GPD1, Glycerol-3-phosphate dehydrogenase in Equus caballus [A0A3Q2HV72]

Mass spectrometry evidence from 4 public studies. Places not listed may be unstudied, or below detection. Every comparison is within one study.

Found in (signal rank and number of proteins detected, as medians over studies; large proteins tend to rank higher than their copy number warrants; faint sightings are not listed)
- left ventricle | no. 110 of 3600 (2 studies, 98 to 130)
- right ventricle | no. 160 of 4600 (1 study)
- left atrium | no. 230 of 3100 (3 studies, 180 to 300)
- right atrium | no. 280 of 3900 (2 studies)
- synovial fluid | no. 390 of 670 (1 study)